Human HFFF-TERT fibroblasts exposed to heat-inactivated modified vaccinia Ankara for 18 h, compared with mock infection

Human foreskin fibroblasts immortalised with telomerase were exposed to modified vaccinia Ankara that had been heated to 56 °C for an hour. Heating destroys the ability of the virus to express its genes but leaves the particle and its DNA for cells to sense. The reference is mock-infected fibroblasts harvested at 12 h.

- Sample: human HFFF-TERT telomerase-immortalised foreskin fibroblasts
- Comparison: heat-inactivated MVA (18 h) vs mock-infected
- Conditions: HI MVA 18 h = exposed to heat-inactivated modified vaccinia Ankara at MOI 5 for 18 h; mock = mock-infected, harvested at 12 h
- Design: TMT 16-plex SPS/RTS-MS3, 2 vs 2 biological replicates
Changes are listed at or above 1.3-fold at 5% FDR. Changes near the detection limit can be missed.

Of 5593 proteins tested, 53 were higher and 10 lower in “HI MVA 18 h” than in “mock”.

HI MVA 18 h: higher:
Interferon-stimulated gene 20 kDa protein (ISG20) from Homo sapiens: 84x, 2/2 agree; 2'-5'-oligoadenylate synthase-like protein (OASL) from Homo sapiens: 51x, 2/2 agree; Interferon-induced GTP-binding protein Mx1 (MX1) from Homo sapiens: 50x, 2/2 agree; Interferon-induced protein with tetratricopeptide repeats 2 (IFIT2) from Homo sapiens: 45x, 2/2 agree; 2'-5'-oligoadenylate synthase 2 (OAS2) from Homo sapiens: 29x, 2/2 agree; Interferon-induced protein with tetratricopeptide repeats 3 (IFIT3) from Homo sapiens: 28x, 2/2 agree; Interferon-induced GTP-binding protein Mx2 (MX2) from Homo sapiens: 25x, 2/2 agree; Interferon-induced protein 44 (IFI44) from Homo sapiens: 24x, 2/2 agree; Ubiquitin-like protein ISG15 (ISG15) from Homo sapiens: 23x, 2/2 agree; Antiviral innate immune response effector IFIT1 (IFIT1) from Homo sapiens: 23x, 2/2 agree; Interferon-induced helicase C domain-containing protein 1 (IFIH1) from Homo sapiens: 18x, 2/2 agree.
Antiviral innate immune response receptor RIG-I (RIGI) from Homo sapiens: 16x, 2/2 agree; 39kDa core protein (MVA115) from Vaccinia virus: 5.8x, 2/2 agree; 3'-5' exoribonuclease HELZ2 (HELZ2) from Homo sapiens: 5.7x, 2/2 agree; 25 kDa major core protein (MVA083) from Vaccinia virus: 4.7x, 2/2 agree; Apolipoprotein L2 (APOL2) from Homo sapiens: 4.6x, 2/2 agree; CCAAT/enhancer-binding protein delta (CEBPD) from Homo sapiens: 4.6x, 2/2 agree; Terminal nucleotidyltransferase 5A (TENT5A) from Homo sapiens: 4.4x, 2/2 agree; Tryptophan--tRNA ligase, cytoplasmic (WARS1) from Homo sapiens: 4.1x, 2/2 agree; RNA helicase NPH-II (OPG084) from Vaccinia virus: 4.1x, 2/2 agree; Angiopoietin-related protein 2 (ANGPTL2) from Homo sapiens: 4x, 2/2 agree; Zinc finger CCCH-type antiviral protein 1 (ZC3HAV1) from Homo sapiens: 4x, 2/2 agree.
CCAAT/enhancer-binding protein beta (CEBPB) from Homo sapiens: 3.6x, 2/2 agree; Protein tyrosine/serin phosphatase (MVA091) from Vaccinia virus: 3.5x, 2/2 agree; Profilin (MVA154R) from Vaccinia virus: 3.4x, 2/2 agree; E3 ubiquitin-protein ligase DTX3L (DTX3L) from Homo sapiens: 3.3x, 2/2 agree; Transcription factor JunB (JUNB) from Homo sapiens: 3.2x, 2/2 agree; DNA topoisomerase 1B (TOP1) from Vaccinia virus: 3.1x, 2/2 agree; Major core protein 4b (MVA114) from Vaccinia virus: 3x, 2/2 agree; GMP reductase 1 (GMPR) from Homo sapiens: 3x, 2/2 agree; Inositol 1,4,5-trisphosphate receptor-interacting protein (ITPRIP) from Homo sapiens: 2.9x, 2/2 agree; Huntingtin-interacting protein 1-related protein (HIP1R) from Homo sapiens: 2.9x, 2/2 agree; Major core protein 4a precursor (ACAM3000_MVA_121) from Vaccinia virus: 2.8x, 2/2 agree.
Topoisomerase II (MVA068) from Vaccinia virus: 2.8x, 2/2 agree; Sp110 nuclear body protein (SP110) from Homo sapiens: 2.7x, 2/2 agree; Nocturnin (NOCT) from Homo sapiens: 2.5x, 2/2 agree; Serine protease 23 (PRSS23) from Homo sapiens: 2.5x, 2/2 agree; Complement decay-accelerating factor (CD55) from Homo sapiens: 2.4x, 2/2 agree; IMV heparin binding surface protein (MVA093) from Vaccinia virus: 2.4x, 2/2 agree; NFX1-type zinc finger-containing protein 1 (ZNFX1) from Homo sapiens: 2.4x, 2/2 agree; Fibroblast growth factor 2 (FGF2) from Homo sapiens: 2.2x, 2/2 agree; Tripartite motif-containing protein 26 (TRIM26) from Homo sapiens: 2.2x, 2/2 agree; Early transcription factor 70 kDa subunit (OPG118) from Vaccinia virus: 2.1x, 2/2 agree; Gamma-interferon-inducible protein 16 (IFI16) from Homo sapiens: 2.1x, 2/2 agree.
14k membrane protein (MVA138) from Vaccinia virus: 2x, 2/2 agree; F-box only protein 30 (FBXO30) from Homo sapiens: 2x, 2/2 agree; 11k DNA binding phosphoprotein (MVA047) from Vaccinia virus: 1.9x, 2/2 agree; Ephrin type-A receptor 4 (EPHA4) from Homo sapiens: 1.9x, 2/2 agree; Assembly protein G7 (MVA077L) from Vaccinia virus: 1.9x, 2/2 agree; CCN family member 2 (CCN2) from Homo sapiens: 1.7x, 2/2 agree; Protein XRP2 (RP2) from Homo sapiens: 1.7x, 2/2 agree; Nuclear factor of activated T-cells 5 (NFAT5) from Homo sapiens: 1.7x, 2/2 agree; CCN family member 1 (CCN1) from Homo sapiens: 1.4x, 2/2 agree.

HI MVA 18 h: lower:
Golgi apparatus protein 1 (GLG1): 5.5x, 2/2 agree; Collagen alpha-1(I) chain (COL1A1): 4.9x, 2/2 agree; Collagen alpha-1(II) chain (COL2A1): 4.7x, 2/2 agree; Collagen alpha-1(III) chain (COL3A1): 2.7x, 2/2 agree; Protein Spindly (SPDL1): 2.7x, 2/2 agree; Fibrillin-2 (FBN2): 2.4x, 2/2 agree; Mortality factor 4-like protein 1 (MORF4L1): 2.2x, 2/2 agree; Cdc42 effector protein 3 (CDC42EP3): 1.9x, 2/2 agree; Trans-Golgi network integral membrane protein 2 (TGOLN2): 1.8x, 2/2 agree.
Dihydrofolate reductase (DHFR): 1.6x, 2/2 agree.

The largest host increases form a classic interferon-stimulated program: ISG20, OASL, OAS2, MX1, MX2, IFIT1-3, ISG15 and IFI44, together with the RNA sensors RIG-I and MDA5 (IFIH1). The viral proteins that rise are mainly core and virion components such as the 39 kDa and 25 kDa core proteins, which most likely come from the input particles rather than new synthesis.